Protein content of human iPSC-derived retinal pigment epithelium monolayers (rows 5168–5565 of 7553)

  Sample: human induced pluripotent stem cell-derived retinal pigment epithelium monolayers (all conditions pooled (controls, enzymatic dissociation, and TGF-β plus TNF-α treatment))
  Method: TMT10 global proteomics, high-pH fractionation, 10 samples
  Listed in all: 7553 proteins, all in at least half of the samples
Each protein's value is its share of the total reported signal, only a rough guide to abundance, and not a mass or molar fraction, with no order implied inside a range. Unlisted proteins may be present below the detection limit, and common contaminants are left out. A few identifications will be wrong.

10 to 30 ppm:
  AADAT
  ABHD16A
  ACOX2
  AEBP1
  AGPAT1
  AHR
  AK5
  AK6
  AKAP1
  AKAP6
  ALG13
  ANAPC2
  ANKLE2
  ANKRD26
  ANO10
  ARFRP1
  ARHGAP29
  ARID4A
  ARL6
  ASAP3
  ATG4B
  ATG4C
  ATL2
  BAP1
  BAZ2A
  BBLN
  BBS7
  BCAN
  BCL7A
  BECN1
  BEST1
  BET1L
  BMP2K
  BOD1
  BTRC
  C2CD3
  C4A
  CABIN1
  CACNA2D1
  CACTIN
  CACUL1
  CAPS
  CBFB
  CBR3
  CBR4
  CCDC158
  CCDC18
  CCDC186
  CCDC61
  CCSER2
  CDIPT
  CDK4
  CEP131
  CEP164
  CFAP298
  CHAF1B
  CHD6
  CHD7
  CHD9
  CHKB
  CHST14
  CIAO2A
  CILP2
  CLCN4
  CLK3
  CMC1
  CMC4
  CMTM4
  CNOT11
  CNRIP1
  COMMD1
  COMMD8
  COPRS
  COQ8A
  COX15
  CPE
  CPT1A
  CRACDL
  CSNK1G3/CSNK1G2
  CTTNBP2
  CXXC1
  CYTH3/CYTH2
  DAPK3
  DCAF13
  DCTN5
  DDX10
  DDX56
  DENND5B
  DERL1
  DESI2
  DHX32
  DHX34
  DIMT1
  DIPK1A
  DMAP1
  DNAJB4
  DNAJC1
  DNAJC21
  DNTTIP1
  DOT1L
  DPY19L1
  DTX3L
  DUSP12
  DUSP23
  DYNC2I1
  ECSIT
  EHD3
  ELK3
  EMC3
  ENPP1
  ENTPD5
  ERGIC2
  EVI5L
  EXOSC4
  EXT2
  FADD
  FADS1
  FASTKD2
  FBLIM1
  FBXO42
  FHL3
  FLYWCH2
  FNIP1
  FOSL2
  FOXJ3
  FUT11
  GADD45GIP1
  GATC
  GCFC2
  GDF15
  GFER
  GLS2
  GNB4
  GNG7
  GNPTAB
  GOLGA7
  GON7
  GOSR1
  GPM6B
  GPR89B/GPR89A
  GPRASP2
  GRAMD1B
  GSE1
  GSTM4
  GTF2H1
  HDAC5
  HGSNAT
  HID1
  HLA-H
  HSPB7
  IFITM3
  IFT25
  IFT52
  IFT56
  ING4
  INPP4A
  INPP5A
  INPP5F
  INTS10
  INTS13
  INTS5
  INTS9
  IP6K1
  ITFG2
  KATNA1
  KAZN
  KBTBD7
  KCNAB2
  KCTD15
  KCTD3
  KIAA0232
  KIF1C
  KIF5C
  KLHL11
  LGALSL
  LMBRD2
  LMF2
  LPGAT1
  LPIN2
  LRRC17
  LRRC8A
  LSM3
  MAB21L2
  MAGI2
  MALT1
  MAML1
  MAMLD1
  MAP1LC3B/MAP1LC3B2/MAP1LC3A
  MAP4K3
  MAP9
  MAPK4
  MAPK6
  MAPKAPK5
  MAST2
  MB21D2
  MCF2L
  MED13
  MED22
  MEF2D
  MEGF6
  MFN1
  MFSD8
  MGAT4B
  Mgu
  MICAL1
  MLF2
  MMAA
  MRPL28
  MRPL35
  MRPL9
  MRPS17
  MRPS28
  MRTFA
  MSANTD3
  MT-ND5
  MTHFD2
  NAA35
  NDUFAF3
  NDUFAF7
  NECTIN3
  NEIL2
  NFX1
  NFYA
  NKIRAS1
  NME3
  NMNAT3
  NOA1
  NOL3
  NOP14
  NOP53
  NOSIP
  NRP2
  NSA2
  NT5C3B
  NUDT3
  NUMBL
  OBSCN
  ORC3
  OSBPL2
  P3H4
  PAK1IP1
  PAN2
  PAXBP1
  PCBP3
  PCLO
  PCNT
  PDE6D
  PDZD11
  PET100
  PEX5L
  PHC1
  PHF21A
  PHKA2
  PIGS
  PIP5K1C
  PKP3
  PLA2G12A
  PLCB3
  POLD3
  POLDIP3
  POLR1A
  POLR1G
  POLR2J/POLR2J3/POLR2J2
  POMT1
  PPM1L
  PPP2R3A
  PRKCQ
  PRR12
  PRTFDC1
  PRXL2B
  PWWP2A
  PXDC1
  QSOX1
  RAB39B
  RABEPK
  RALGPS2
  RAP1GAP
  RBM42
  RELL1
  RETREG1
  REXO4
  RFX7
  RHOT2
  RIN2
  RIOK2
  RNF25
  RNPC3
  RPAP1
  RPF2
  RPL22L1
  RPS10/RPS10P5
  RPS27
  RSBN1
  SAAL1
  SAV1
  SCAMP4
  SCRN3
  SDHC
  SDHD
  SDK2
  SELENOO
  SEMA4C
  SEMA6D
  SENP8
  SESN2
  SF3B6
  SFT2D3
  SH3BP5
  SH3GL2
  SHC1
  SIKE1
  SIRPA
  SIRT3
  SLC12A7
  SLC16A10
  SLC25A10
  SLC27A4
  SLC2A4
  SLC35A1
  SLC41A3
  SLC45A4
  SLC5A3
  SLC66A2
  SMAD2
  SMARCAL1
  SMARCD1
  SMG1
  SNX7
  SPINDOC
  SPOCK3
  SPPL2A
  SREK1IP1
  SSX2IP
  STX10
  SVIP
  TAF10
  TAP1
  TAP2
  TAPT1
  TARBP2
  TARS3
  TASOR2
  TATDN3
  TBC1D22B
  TBCEL
  TBX2
  TCIRG1
  TEAD1/TEAD4
  TEFM
  TFCP2
  TGFB1I1
  TLR3
  TMCC3
  TMEM70
  TMX4
  TOMM22
  TP53I11
  TPRKB
  TRAPPC14
  TRIP13
  TSEN34
  TSPAN14
  TSSC4
  TTC33
  TTC4
  TTYH3
  TUFT1
  TULP4
  TUT7
  UBE2F
  UBP1
  UNC119
  USP22/USP27X
  USP40
  UTP6
  VCY
  VKORC1L1
  VMA12
  VPS37B
  VRK3
  WDR13
  WDR54
  WDTC1
  WRAP53
  XIAP
  XRCC4
  XXYLT1
  YES1
  YY1AP1
  ZBTB5
  ZFP36
  ZFPL1
  ZHX1
  ZMAT2
  ZMYND11
  ZNF503
  ZNF516
  ZNRD2